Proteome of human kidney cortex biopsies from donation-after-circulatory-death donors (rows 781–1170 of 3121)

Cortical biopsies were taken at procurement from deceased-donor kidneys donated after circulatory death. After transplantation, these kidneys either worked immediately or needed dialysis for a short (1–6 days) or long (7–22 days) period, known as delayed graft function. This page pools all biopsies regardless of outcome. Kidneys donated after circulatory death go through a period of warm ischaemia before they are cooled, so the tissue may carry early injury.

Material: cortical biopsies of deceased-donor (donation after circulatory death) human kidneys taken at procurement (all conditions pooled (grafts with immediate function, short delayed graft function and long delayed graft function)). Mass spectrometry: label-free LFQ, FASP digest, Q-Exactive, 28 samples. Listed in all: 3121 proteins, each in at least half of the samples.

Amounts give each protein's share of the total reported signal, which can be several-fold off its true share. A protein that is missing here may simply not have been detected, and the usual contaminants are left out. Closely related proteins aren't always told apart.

COPG1  0.019%
SRI  0.019%
PCBD1  0.019%
RPS12  0.019%
SYNCRIP  0.019%
CSRP2  0.019%
GGACT  0.019%
RPS11  0.019%
NDUFA2  0.019%
UGT2A3  0.019%
RPL11  0.019%
RPL6  0.019%
CA12  0.019%
BCL2L13  0.019%
GALE  0.019%
GLG1  0.019%
DARS2  0.019%
CMPK1  0.019%
PURA  0.019%
LMNA  0.019%
CYB5R1  0.019%
LMAN2  0.019%
NIT1  0.019%
FABP3  0.019%
PLS1  0.019%
NDUFB11  0.019%
JUP  0.019%
RPL8  0.019%
THBS1  0.019%
RPS5  0.019%
SEC22B  0.018%
EPS8L2  0.018%
CPNE3  0.018%
HSD17B12  0.018%
RAP1B/RAP1BL  0.018%
NDUFC2/NDUFC2-KCTD14  0.018%
RPL10  0.018%
TRIM28  0.018%
SLC25A24  0.018%
PCBP2  0.018%
SET/SETSIP  0.018%
GBE1  0.018%
VWA8  0.018%
SLC25A6  0.018%
ANP32A  0.018%
ACTR1A  0.018%
HAO2  0.018%
USO1  0.018%
PPIF  0.018%
OPA1  0.018%
PSMB4  0.018%
CKAP4  0.018%
RDH11  0.018%
GNS  0.018%
DHTKD1  0.018%
SEPTIN9  0.017%
GSTT1  0.017%, detected in 24 of 28
PSMD2  0.017%
TFAM  0.017%
ILVBL  0.017%
GPD1L  0.017%
PARVA  0.017%
ILF2  0.017%
PGM2  0.017%
HNRNPR  0.017%
IDH3B  0.017%
OPLAH  0.017%
TXNL1  0.017%
NDUFS7  0.017%
C7  0.017%
DNPH1  0.017%
NAMPT  0.017%
AOC1  0.017%
UGGT1  0.017%
PTER  0.016%
DDAH2  0.016%
PTMA  0.016%
PSMD11  0.016%
CORO1B  0.016%
RENBP  0.016%
GNAI2  0.016%
MGAM  0.016%
AP2M1  0.016%, detected in 27 of 28
PODXL  0.016%
ITGA1  0.016%
MYL9  0.016%
FKBP2  0.016%
KHSRP  0.016%
HNRNPUL2  0.016%
SLC25A20  0.016%
STX7  0.016%
COASY  0.016%
POR  0.016%
ERLIN2  0.016%
ARF6  0.016%
ENTPD5  0.016%
LAMB2  0.016%
AP1G1  0.016%
TPT1  0.016%
ARCN1  0.016%
GLS  0.016%
TPMT  0.016%
DYNC1I2  0.016%
TIMM13  0.016%
PSMC3  0.016%
PSMC6  0.016%
FN3K  0.016%
PLG  0.016%
SLC13A3  0.015%, detected in 27 of 28
CPPED1  0.015%
MLEC  0.015%
VPS26A  0.015%
PICALM  0.015%
EIF2S3/EIF2S3B  0.015%
IGLC3/IGLC2/IGLC6/…  0.015%
RPL9  0.015%
ASRGL1  0.015%
ABCD3  0.015%, detected in 27 of 28
MAPRE1  0.015%
CDC37  0.015%
STOM  0.015%
UBE2N/UBE2NL  0.015%
ITGA6  0.015%
PSMB3  0.015%
KIF5B  0.015%
CAST  0.015%
AK1  0.015%
ANXA4  0.015%
YBX1  0.015%
COA3  0.015%
EIF3A  0.015%
XPNPEP1  0.015%
GLB1  0.015%
DDB1  0.015%
EPCAM  0.015%
RGN  0.015%
PDHX  0.014%
CAPZA1  0.014%
ERP44  0.014%
FXYD2  0.014%
PAH  0.014%, detected in 27 of 28
DDOST  0.014%
FASN  0.014%
HNRNPF  0.014%
SULT1C2  0.014%
RPL17  0.014%
RSU1  0.014%
PALLD  0.014%
LRPAP1  0.014%
GRPEL1  0.014%
RPS20  0.014%
HEBP1  0.014%
PAFAH1B1  0.014%
DYNLL1  0.014%
ACE2  0.014%
SPTBN2  0.014%
IDH3G  0.014%, detected in 27 of 28
RPL27A  0.014%
EEF1B2  0.014%
RAB18  0.014%
RUVBL1  0.014%
RPL27  0.014%
COL1A1  0.014%
RPL15  0.014%
RPL22  0.014%
FIS1  0.014%
NSF  0.014%
NANS  0.014%
OCIAD1  0.014%
PTGES3  0.014%, detected in 27 of 28
PSMB5  0.014%
STAT3  0.014%
GNAS  0.014%
NIPSNAP2  0.013%
RPL21  0.013%
RAC1/RAC3  0.013%
SMS  0.013%
ARPC5  0.013%
ACAD9  0.013%
DPP3  0.013%
HNRNPH2  0.013%
H2AZ2/H2AZ1  0.013%
SDHC  0.013%, detected in 27 of 28
SRP14  0.013%
MT-ATP8  0.013%
SEC13  0.013%
PAICS  0.013%
RPS7  0.013%
RPS19  0.013%
SERPINB1  0.013%
RANBP1  0.013%, detected in 27 of 28
RPL19  0.013%
SLC22A6  0.013%, detected in 27 of 28
BCKDHB  0.013%
AP2A1  0.013%, detected in 27 of 28
NDUFB6  0.013%
NDUFA3  0.013%
HNRNPH3  0.013%
GET3  0.013%
SUSD2  0.013%
PABPC1  0.013%
PFKP  0.013%
NUMA1  0.013%
SSBP1  0.013%
FLOT1  0.013%
CACYBP  0.013%
NDUFA6  0.013%
TKT  0.013%
GNB2  0.013%
APOO  0.013%
NDUFB3  0.013%
EHD2  0.013%
LMNB1  0.013%
VAPB  0.013%
RPL24  0.013%
SFXN3  0.013%
SLIRP  0.013%
RAB10  0.013%
SNX1  0.013%
TPD52L2  0.012%
TNXB  0.012%
APOA4  0.012%
RPL18A  0.012%
L2HGDH  0.012%
EIF4G1  0.012%
PSMC5  0.012%
DYNLL2  0.012%
LHPP  0.012%
ADH1B  0.012%
ARPC3  0.012%
RPL14  0.012%
PSMD13  0.012%
BIN1  0.012%
ARHGAP1  0.012%
OGN  0.012%
AMN  0.012%, detected in 27 of 28
ANK2  0.012%
EMILIN1  0.012%
SARS1  0.012%
FUBP1  0.012%
HMOX1  0.012%
CROCC  0.012%
NDUFB5  0.012%
SLC25A12  0.012%
GFM1  0.012%
APOOL  0.012%
SLC3A1  0.012%
SUGCT  0.012%
THY1  0.012%, detected in 27 of 28
TOMM22  0.012%
PSMC2  0.012%
SWAP70  0.012%
GFPT1  0.011%
HKDC1  0.011%
PTPA  0.011%
EIF6  0.011%
SERBP1  0.011%
LAMP1  0.011%
MTX2  0.011%
AIMP1  0.011%
EIF4A2  0.011%
SDSL  0.011%
PITRM1  0.011%
ENOSF1  0.011%
DNM1L  0.011%
RAP1A  0.011%
CTSL  0.011%
SLC5A1  0.011%, detected in 27 of 28
B4DLN1 (Mitochondrial dicarboxylate carrier)  0.011%
CPVL  0.011%
SSB  0.011%
PPP1R7  0.011%
HAAO  0.011%
GAMT  0.011%
LAD1  0.011%
OLA1  0.011%
SLC7A8  0.011%
FAHD2A/FAHD2B  0.011%
COBLL1  0.011%
ATP6V1B1  0.011%
PSMC1  0.011%
MECP2  0.011%
MTX1  0.011%
SCCPDH  0.011%
SYPL1  0.011%
TFG  0.011%
SDC1  0.011%
ARPC1B  0.011%
DHRS7  0.011%
NEBL  0.011%
SLC6A19  0.011%, detected in 27 of 28
RPL13A/RPL13AP3  0.011%
SACM1L  0.011%
OAT  0.011%
HPRT1  0.011%
MIOX  0.011%, detected in 26 of 28
PCMT1  0.011%
USP14  0.011%
ETHE1  0.011%
RAD23B  0.011%
RPL28  0.011%
RPS25  0.011%
HNRNPH1  0.011%
MACF1  0.011%
SARS2  0.011%
LRRC47  0.011%
DAO  0.011%
TSN  0.011%
HSPH1  0.01%
SLC36A2  0.01%, detected in 27 of 28
DIABLO  0.01%
CLPP  0.01%
ARPC1A  0.01%
LARS1  0.01%, detected in 27 of 28
EPB41L2  0.01%
LRRC59  0.01%
HEXA  0.01%
LBP  0.01%
CRP  0.01%, detected in 27 of 28
TSFM  0.01%
COL1A2  0.01%
PRMT1  0.01%
LCP1  0.01%
SPAG9  0.01%
AGK  0.01%
ANXA3  0.01%
FKBP5  0.01%
RTRAF  0.01%
GMPR2  0.01%
MT-CO3  0.01%
TMED9  0.01%
RAB1B  0.01%, detected in 27 of 28
SNX3  0.0099%
GCSH  0.0099%, detected in 27 of 28
PSMD3  0.0099%
XPNPEP2  0.0099%, detected in 26 of 28
MLYCD  0.0099%
ESYT1  0.0098%
BCAT2  0.0098%
LGMN  0.0098%
RPS26/RPS26P11  0.0098%
IST1  0.0097%
CORO1C  0.0097%
DNAJC11  0.0097%
SNRNP200  0.0097%
S100A10  0.0097%
IARS1  0.0096%, detected in 27 of 28
AP1M1  0.0096%
TMED7/TICAM2  0.0096%
ARF4  0.0096%
PTGES2  0.0096%
MARS1  0.0096%
CNN2  0.0095%
FLNA  0.0095%
UGT2B17/UGT2B15  0.0095%, detected in 27 of 28
STAT1  0.0095%
GPHN  0.0095%
SKP1  0.0095%
APMAP  0.0095%
STXBP2  0.0094%
IGHM  0.0094%
EWSR1  0.0094%
STT3A  0.0094%
CLIC5  0.0094%
NAP1L4  0.0094%
ISOC1  0.0094%
PLPBP  0.0094%
PFN2  0.0093%
LYPLA1  0.0093%
UGT1A6  0.0093%
PSMB2  0.0093%
EIF2S2  0.0093%
ZYX  0.0093%
RALB  0.0093%
FLOT2  0.0093%
LYPLA2  0.0092%, detected in 27 of 28
RPS27A  0.0092%
ITGAV  0.0092%
HSD17B11  0.0092%
SSR4  0.0091%
COMT  0.0091%
MT-ND5  0.0091%
COPS4  0.0091%
EIF4H  0.0091%
CD74  0.0091%, detected in 27 of 28
A1BG  0.009%, detected in 27 of 28
ERC1  0.009%, detected in 25 of 28
EIF4A3  0.009%
PSMD4  0.009%
ACAT2  0.009%